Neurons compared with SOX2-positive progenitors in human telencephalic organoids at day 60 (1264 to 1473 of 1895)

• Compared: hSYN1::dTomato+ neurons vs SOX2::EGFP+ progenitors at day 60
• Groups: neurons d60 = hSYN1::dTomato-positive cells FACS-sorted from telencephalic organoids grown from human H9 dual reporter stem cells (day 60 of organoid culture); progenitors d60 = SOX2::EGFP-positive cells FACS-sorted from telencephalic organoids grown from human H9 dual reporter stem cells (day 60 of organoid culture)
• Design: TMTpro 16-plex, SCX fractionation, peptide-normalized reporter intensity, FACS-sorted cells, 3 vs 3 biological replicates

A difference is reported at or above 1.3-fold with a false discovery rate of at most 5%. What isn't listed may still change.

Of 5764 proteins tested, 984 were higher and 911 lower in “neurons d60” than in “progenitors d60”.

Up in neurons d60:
GDE1 (Glycerophosphodiester phosphodiesterase 1): 1.4-fold; SPTAN1 (Spectrin alpha chain, non-erythrocytic 1): 1.4-fold; NDUFA12 (NADH dehydrogenase [ubiquinone] 1 alpha subcomplex subunit 12): 1.4-fold; PJA2 (E3 ubiquitin-protein ligase Praja-2): 1.4-fold; MROH1 (Maestro heat-like repeat-containing protein family member 1): 1.4-fold; PREX1 (Phosphatidylinositol 3,4,5-trisphosphate-dependent Rac exchanger 1 protein): 1.4-fold; GPRIN1 (G protein-regulated inducer of neurite outgrowth 1): 1.4-fold; SPTBN1 (Spectrin beta chain, non-erythrocytic 1): 1.4-fold; NDUFS8 (NADH dehydrogenase [ubiquinone] iron-sulfur protein 8, mitochondrial): 1.4-fold; MINDY3 (Ubiquitin carboxyl-terminal hydrolase MINDY-3): 1.4-fold.
NDUFA13 (NADH dehydrogenase [ubiquinone] 1 alpha subcomplex subunit 13): 1.4-fold; ATP5PB (ATP synthase peripheral stalk subunit b, mitochondrial): 1.4-fold; TRAPPC6B (Trafficking protein particle complex subunit 6B): 1.4-fold; EXOC8 (Exocyst complex component 8): 1.4-fold; LYPLA2 (Acyl-protein thioesterase 2): 1.4-fold; PPP2R5E (Serine/threonine-protein phosphatase 2A 56 kDa regulatory subunit epsilon isoform): 1.4-fold; CPT1C (Palmitoyl thioesterase CPT1C): 1.4-fold; CELSR3 (Cadherin EGF LAG seven-pass G-type receptor 3): 1.4-fold; BIN1 (Myc box-dependent-interacting protein 1): 1.4-fold; ZC2HC1A (Zinc finger C2HC domain-containing protein 1A): 1.4-fold.
GAREM1 (GRB2-associated and regulator of MAPK protein 1): 1.4-fold; HMG20A (High mobility group protein 20A): 1.4-fold; ANKRD44 (Serine/threonine-protein phosphatase 6 regulatory ankyrin repeat subunit B): 1.4-fold; VAPB (Vesicle-associated membrane protein-associated protein B/C): 1.4-fold; COQ3 (Ubiquinone biosynthesis O-methyltransferase, mitochondrial): 1.4-fold; PRDX1 (Peroxiredoxin-1): 1.4-fold; LRCH2 (Leucine-rich repeat and calponin homology domain-containing protein 2): 1.4-fold; PDHA1 (Pyruvate dehydrogenase E1 component subunit alpha, somatic form, mitochondrial): 1.4-fold; FARSA (Phenylalanine--tRNA ligase alpha subunit): 1.4-fold; KALRN (Kalirin): 1.4-fold.
FKBP1A (Peptidyl-prolyl cis-trans isomerase FKBP1A): 1.4-fold; LARP6 (La-related protein 6): 1.4-fold; MTX1 (Metaxin-1): 1.4-fold; NAXD (ATP-dependent (S)-NAD(P)H-hydrate dehydratase): 1.4-fold; TTC5 (Tetratricopeptide repeat protein 5): 1.4-fold; CTNND2 (Catenin delta-2): 1.4-fold; FBXL19 (F-box/LRR-repeat protein 19): 1.4-fold; COX20 (Cytochrome c oxidase assembly protein COX20, mitochondrial): 1.4-fold; CSDE1 (Cold shock domain-containing protein E1): 1.4-fold; PITRM1 (Presequence protease, mitochondrial): 1.4-fold.
TM9SF3 (Transmembrane 9 superfamily member 3): 1.4-fold; ATP5F1A (ATP synthase F(1) complex subunit alpha, mitochondrial): 1.4-fold; MGST3 (Glutathione S-transferase 3, mitochondrial): 1.4-fold; PANX1 (Pannexin-1): 1.4-fold; VTA1 (Vacuolar protein sorting-associated protein VTA1 homolog): 1.4-fold; CCDC127 (Coiled-coil domain-containing protein 127): 1.4-fold; TERF2IP (Telomeric repeat-binding factor 2-interacting protein 1): 1.4-fold; ABHD16A (Phosphatidylserine lipase ABHD16A): 1.4-fold; PAM16 (Mitochondrial import inner membrane translocase subunit TIM16): 1.4-fold; GLCE (D-glucuronyl C5-epimerase): 1.4-fold.
PRDX5 (Peroxiredoxin-5, mitochondrial): 1.4-fold; FMNL2 (Formin-like protein 2): 1.4-fold; SFXN4 (Sideroflexin-4): 1.4-fold; BCL2L1 (Bcl-2-like protein 1): 1.4-fold; ZFYVE1 (Zinc finger FYVE domain-containing protein 1): 1.4-fold; NDUFB4 (NADH dehydrogenase [ubiquinone] 1 beta subcomplex subunit 4): 1.4-fold; TOMM5 (Mitochondrial import receptor subunit TOM5 homolog): 1.4-fold; BCL9L (B-cell CLL/lymphoma 9-like protein): 1.4-fold; MVD (Diphosphomevalonate decarboxylase): 1.4-fold; DBN1 (Drebrin): 1.4-fold.
HID1 (Protein HID1): 1.4-fold; PSME4 (Proteasome activator complex subunit 4): 1.4-fold; SEPHS2 (Selenide, water dikinase 2): 1.4-fold; WASF1 (Actin-binding protein WASF1): 1.4-fold; MARK3 (MAP/microtubule affinity-regulating kinase 3): 1.4-fold; CAMSAP3 (Calmodulin-regulated spectrin-associated protein 3): 1.4-fold; DNAJB6 (DnaJ homolog subfamily B member 6): 1.4-fold; GET1 (Guided entry of tail-anchored proteins factor 1): 1.4-fold; IMPA1 (Inositol monophosphatase 1): 1.4-fold; CRTC1 (CREB-regulated transcription coactivator 1): 1.4-fold.
GOLGA3 (Golgin subfamily A member 3): 1.4-fold; COPG1 (Coatomer subunit gamma-1): 1.4-fold; ALDH5A1 (Succinate-semialdehyde dehydrogenase, mitochondrial): 1.4-fold; VPS53 (Vacuolar protein sorting-associated protein 53 homolog): 1.4-fold; ATP5F1B (ATP synthase F(1) complex subunit beta, mitochondrial): 1.4-fold; CBX8 (Chromobox protein homolog 8): 1.4-fold; HSPA12A (Heat shock 70 kDa protein 12A): 1.4-fold; ZNF512 (Zinc finger protein 512): 1.4-fold; TSPYL4 (Testis-specific Y-encoded-like protein 4): 1.4-fold; CHMP7 (Charged multivesicular body protein 7): 1.4-fold.
ATP5MF (ATP synthase F(0) complex subunit f, mitochondrial): 1.4-fold; GPR107 (Protein GPR107): 1.4-fold; FASTKD1 (FAST kinase domain-containing protein 1, mitochondrial): 1.4-fold; PPP1R9B (Neurabin-2): 1.4-fold; ACSL1 (Long-chain-fatty-acid--CoA ligase 1): 1.4-fold; DNM1L (Dynamin-1-like protein): 1.4-fold; MTCH1 (Mitochondrial carrier homolog 1): 1.4-fold; NAPG (Gamma-soluble NSF attachment protein): 1.4-fold; PDHB (Pyruvate dehydrogenase E1 component subunit beta, mitochondrial): 1.4-fold; PXYLP1 (2-phosphoxylose phosphatase 1): 1.4-fold.
ATP5PO (ATP synthase peripheral stalk subunit OSCP, mitochondrial): 1.4-fold; RUSF1 (RUS family member 1): 1.4-fold; THY1 (Thy-1 membrane glycoprotein): 1.4-fold; SSTR2 (Somatostatin receptor type 2): 1.4-fold; NDUFS2 (NADH dehydrogenase [ubiquinone] iron-sulfur protein 2, mitochondrial): 1.4-fold; SUCLA2 (Succinate--CoA ligase [ADP-forming] subunit beta, mitochondrial): 1.4-fold; SSH2 (Protein phosphatase Slingshot homolog 2): 1.4-fold; RAB12 (Ras-related protein Rab-12): 1.4-fold; SPIN2B (Spindlin-2B): 1.4-fold; ZDHHC17 (Palmitoyltransferase ZDHHC17): 1.4-fold.
GDAP2 (Ganglioside-induced differentiation-associated protein 2): 1.4-fold; DCP2 (m7GpppN-mRNA hydrolase): 1.4-fold; BPHL (Serine hydrolase BPHL): 1.4-fold; DCTN5 (Dynactin subunit 5): 1.4-fold; XKR7 (XK-related protein 7): 1.4-fold; SMIM12 (Small integral membrane protein 12): 1.4-fold.

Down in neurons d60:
KMT2C (Histone-lysine N-methyltransferase 2C): 1.5-fold; PCBD1 (Pterin-4-alpha-carbinolamine dehydratase): 1.5-fold; FNBP1 (Formin-binding protein 1): 1.5-fold; ZNF146 (Zinc finger protein OZF): 1.5-fold; ODF2 (Outer dense fiber protein 2): 1.4-fold; PARP1 (Poly [ADP-ribose] polymerase 1): 1.4-fold; CTNND1 (Catenin delta-1): 1.4-fold; CDC42EP4 (Cdc42 effector protein 4): 1.4-fold; SMARCA1 (SWI/SNF-related matrix-associated actin-dependent regulator of chromatin subfamily A member 1): 1.4-fold; NUMA1 (Nuclear mitotic apparatus protein 1): 1.4-fold; BROX (BRO1 domain-containing protein BROX): 1.4-fold; SPATS2L (SPATS2-like protein): 1.4-fold; MRTO4 (mRNA turnover protein 4 homolog): 1.4-fold; WDR76 (WD repeat-containing protein 76): 1.4-fold; RBMX2 (RNA-binding motif protein, X-linked 2): 1.4-fold; PGM2 (Phosphopentomutase): 1.4-fold; WASF2 (Actin-binding protein WASF2): 1.4-fold; PIP5K1A (Phosphatidylinositol 4-phosphate 5-kinase type-1 alpha): 1.4-fold; METTL16 (RNA N(6)-adenosine-methyltransferase METTL16): 1.4-fold; DCAF8 (DDB1- and CUL4-associated factor 8): 1.4-fold; GSTO1 (Glutathione S-transferase omega-1): 1.4-fold; MZT2B (Mitotic-spindle organizing protein 2B): 1.4-fold.
CCDC25 (Coiled-coil domain-containing protein 25): 1.4-fold; RCC1 (Regulator of chromosome condensation): 1.4-fold; DEK (Protein DEK): 1.4-fold; POU2F1 (POU domain, class 2, transcription factor 1): 1.4-fold; CROCC (Rootletin): 1.4-fold; EPHX2 (Bifunctional epoxide hydrolase 2): 1.4-fold; PKM (Pyruvate kinase PKM): 1.4-fold; CCDC86 (Coiled-coil domain-containing protein 86): 1.4-fold; ELMO1 (Engulfment and cell motility protein 1): 1.4-fold; GLUD1 (Glutamate dehydrogenase 1, mitochondrial): 1.4-fold; DLG1 (Disks large homolog 1): 1.4-fold; TMX1 (Thioredoxin-related transmembrane protein 1): 1.4-fold; GPCPD1 (Glycerophosphocholine phosphodiesterase GPCPD1): 1.4-fold; CNNM3 (Metal transporter CNNM3): 1.4-fold; RBM28 (RNA-binding protein 28): 1.4-fold; FHL1 (Four and a half LIM domains protein 1): 1.4-fold; PRDX6 (Peroxiredoxin-6): 1.4-fold; TMA7 (Translation machinery-associated protein 7): 1.4-fold; HNRNPF (Heterogeneous nuclear ribonucleoprotein F): 1.4-fold; PAK4 (Serine/threonine-protein kinase PAK 4): 1.4-fold; SMC1A (Structural maintenance of chromosomes protein 1A): 1.4-fold; UAP1 (UDP-N-acetylhexosamine pyrophosphorylase): 1.4-fold.
ARNT (Aryl hydrocarbon receptor nuclear translocator): 1.4-fold; PRMT3 (Protein arginine N-methyltransferase 3): 1.4-fold; TWF1 (Twinfilin-1): 1.4-fold; SAP30 (Histone deacetylase complex subunit SAP30): 1.4-fold; DDB1 (DNA damage-binding protein 1): 1.4-fold; GGCT (Gamma-glutamylcyclotransferase): 1.4-fold; PLOD1 (Procollagen-lysine,2-oxoglutarate 5-dioxygenase 1): 1.4-fold; DDRGK1 (DDRGK domain-containing protein 1): 1.4-fold; LBR (Delta(14)-sterol reductase LBR): 1.4-fold; GNL2 (Nucleolar GTP-binding protein 2): 1.4-fold; GLO1 (Lactoylglutathione lyase): 1.4-fold; QTRT2 (Queuine tRNA-ribosyltransferase accessory subunit 2): 1.4-fold; NCOR1 (Nuclear receptor corepressor 1): 1.4-fold; CEP135 (Centrosomal protein of 135 kDa): 1.4-fold; C18orf21 (UPF0711 protein C18orf21): 1.4-fold; GPC4 (Glypican-4): 1.4-fold; PCBD2 (Pterin-4-alpha-carbinolamine dehydratase 2): 1.4-fold; FN3KRP (Ketosamine-3-kinase): 1.4-fold; CROT (Peroxisomal carnitine O-octanoyltransferase): 1.4-fold; MDC1 (Mediator of DNA damage checkpoint protein 1): 1.4-fold; NSUN6 (tRNA (cytosine(72)-C(5))-methyltransferase NSUN6): 1.4-fold; ZYX (Zyxin): 1.4-fold.
ARPC1B (Actin-related protein 2/3 complex subunit 1B): 1.4-fold; IPO11 (Importin-11): 1.4-fold; RAD21 (Double-strand-break repair protein rad21 homolog): 1.4-fold; UBR7 (Putative E3 ubiquitin-protein ligase UBR7): 1.4-fold; H1-5 (Histone H1.5): 1.4-fold; LIMD2 (LIM domain-containing protein 2): 1.4-fold; RIOK2 (Serine/threonine-protein kinase RIO2): 1.4-fold; DNAJC7 (DnaJ homolog subfamily C member 7): 1.4-fold; KIAA1143 (Uncharacterized protein KIAA1143): 1.4-fold; UBE2E1 (Ubiquitin-conjugating enzyme E2 E1): 1.4-fold; FAM13A (Protein FAM13A): 1.4-fold; GNPDA1 (Glucosamine-6-phosphate deaminase 1): 1.4-fold; MTAP (S-methyl-5'-thioadenosine phosphorylase): 1.4-fold; NUBP2 (Cytosolic Fe-S cluster assembly factor NUBP2): 1.4-fold; NCOA6 (Nuclear receptor coactivator 6): 1.4-fold; NFIC (Nuclear factor 1 C-type): 1.4-fold; KNOP1 (Lysine-rich nucleolar protein 1): 1.4-fold; SCP2 (Sterol carrier protein 2): 1.4-fold; SRSF6 (Serine/arginine-rich splicing factor 6): 1.4-fold; NOP9 (Nucleolar protein 9): 1.4-fold; RRP1 (Ribosomal RNA processing protein 1 homolog A): 1.4-fold; ARHGEF1 (Rho guanine nucleotide exchange factor 1): 1.4-fold.
TPM4 (Tropomyosin alpha-4 chain): 1.4-fold; FNTB (Protein farnesyltransferase subunit beta): 1.4-fold; PLCB3 (1-phosphatidylinositol 4,5-bisphosphate phosphodiesterase beta-3): 1.4-fold; SMAD4 (Mothers against decapentaplegic homolog 4): 1.4-fold; NENF (Neudesin): 1.4-fold; FAM133B (Protein FAM133B): 1.4-fold; KCTD6 (BTB/POZ domain-containing protein KCTD6): 1.4-fold; ZW10 (Centromere/kinetochore protein zw10 homolog): 1.4-fold; UMPS (Uridine 5'-monophosphate synthase): 1.4-fold; NSA2 (Ribosome biogenesis protein NSA2 homolog): 1.4-fold; ROCK2 (Rho-associated protein kinase 2): 1.4-fold; CENPB (Major centromere autoantigen B): 1.4-fold; RAB28 (Ras-related protein Rab-28): 1.4-fold; CHMP4B (Charged multivesicular body protein 4b): 1.4-fold; KLF16 (Krueppel-like factor 16): 1.4-fold; PGGT1B (Geranylgeranyl transferase type-1 subunit beta): 1.4-fold.